== Taf1c (TATA box-binding protein-associated factor RNA polymerase I subunit C) in Mus musculus ==

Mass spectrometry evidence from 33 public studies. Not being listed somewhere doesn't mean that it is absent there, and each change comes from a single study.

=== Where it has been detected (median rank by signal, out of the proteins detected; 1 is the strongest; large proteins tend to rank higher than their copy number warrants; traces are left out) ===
IMG microglial cells; rank 3500 of 7800 (2 studies, 2300 to 4800)
embryonic stem cells; rank 3300 of 6200 (8 studies, middle half 3100 to 4300)
NSC-34 cells; rank 3400 of 6300 (1 study)
B cells; rank 3900 of 7500 (1 study)
N9 microglia; rank 3900 of 6300 (1 study)
Th2 cells; rank 4300 of 7200 (1 study)
ML-1 cells; rank 4300 of 7100 (1 study)
Th17 cells; rank 4000 of 6000 (1 study)
E0771 cells; rank 4100 of 6000 (1 study)
spermatocytes; rank 4600 of 7000 (1 study)
CD8+ T cells; rank 4600 of 6800 (4 studies, 3400 to 5400)
Neuro-2a cells; rank 4800 of 7200 (2 studies, 4500 to 5100)
pluripotent stem cells; rank 4800 of 7000 (1 study)
blood progenitor cells; rank 5700 of 8300 (1 study)

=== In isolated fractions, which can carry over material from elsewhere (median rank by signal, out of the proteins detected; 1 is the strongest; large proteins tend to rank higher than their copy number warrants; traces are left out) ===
embryonic stem cells, chromatin; rank 1300 of 5400 (2 studies, 650 to 1900)
pluripotent stem cells, chromatin; rank 1600 of 5600 (1 study)

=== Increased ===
LPS + IL-4 stimulation vs naive, in primary B cells from mouse lymph nodes, activated in culture: 18-fold (n=3)
activated vs naive, in primary B cells from mouse lymph nodes: 3.7-fold (n=3)
LPS and IL-4 (24 h) vs naive, in CD19+ B cells sorted from lymph nodes of adult C57BL/6 mice: 6.9-fold (n=3)
anti-CD40 + IL-4 (40 h) vs naive, in B cells purified from lymph nodes of adult C57BL/6 mice: 1.9-fold (n=3)
anti-IgM + anti-CD40 (40 h) vs naive, in B cells purified from lymph nodes of adult C57BL/6 mice: 1.9-fold (n=3)
anti-IgM + anti-CD40 + IL-4 (40 h) vs naive, in B cells purified from lymph nodes of adult C57BL/6 mice: 2.7-fold (n=3)
anti-IgM + IL-4 (40 h) vs naive, in B cells purified from lymph nodes of adult C57BL/6 mice: 2.6-fold (n=3)
CD3/CD28 activation for 24 h vs non-stimulated, empty vector, in primary CD4+ T cells from mice transduced with an empty vector: 1.6-fold (n=4)
CD3/CD28 activation for 48 h vs non-stimulated, empty vector, in primary CD4+ T cells from mice transduced with an empty vector: 1.9-fold (n=4)
CD3/CD28 stimulation for 48 h vs not stimulated, Foxk1 knockout, in CD8+ T cells from wild-type mice: 1.6-fold (n=4)
CYLD-deficient vs wild-type, day 4 of reprogramming, in mouse embryonic fibroblasts and early iPSC colonies during reprogramming with Yamanaka factors: 1.7-fold (n=3)
Ndufs4 knockout vs non-targeting control, in allograft tumors of mouse melanoma cells grown in C57BL/6 mice: 1.6-fold (n=4)
early pachytene vs zygotene spermatocytes, in sorted male germ cells from mouse testis: 1.6-fold (n=3)

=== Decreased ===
rapamycin vs no rapamycin, both with anti-IgM + anti-CD40 + IL-4, in primary B cells from mouse lymph nodes, activated in culture: 1.9-fold (n=3)
early diplotene vs late pachytene spermatocytes, in sorted male germ cells from mouse testis: 1.9-fold (n=3)

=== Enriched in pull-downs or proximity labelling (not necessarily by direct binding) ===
Biotin-pd7SK pull-down vs scrambled Biotin-scr control, in streptavidin pull-downs with biotinylated RNA oligonucleotides from lysate of mouse NSC-34 cells: quantified only in 7SK pull-down (n=3)

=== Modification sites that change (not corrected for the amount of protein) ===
S575 phosphorylation (Q6PDZ2): Ybx1 shRNA knockdown vs non-targeting shRNA, in mouse Ba/F3 pro-B cells expressing JAK2 V617F: 1.8-fold lower (n=4)
T802 phosphorylation (Q6PDZ2): cisplatin (5 µM, 4 h) vs untreated, in mouse embryonic stem cells grown in SILAC medium: 2.4-fold higher (n=6)
T802 phosphorylation (Q6PDZ2): etoposide (0.5 µM, 4 h) vs untreated, in mouse embryonic stem cells grown in SILAC medium: 4.3-fold higher (n=2)